Title: STRIP1, Striatin-interacting protein 1, Bos taurus

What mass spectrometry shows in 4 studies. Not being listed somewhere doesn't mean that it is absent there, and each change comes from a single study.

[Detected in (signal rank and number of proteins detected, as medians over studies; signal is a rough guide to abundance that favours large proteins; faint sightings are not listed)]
  myoblasts: no. 2000 of 4800 (1 study)
  arcuate nucleus: no. 2800 of 4300 (1 study)
  granulosa cells: no. 2800 of 4100 (1 study)
  kidney: no. 3600 of 5200 (1 study)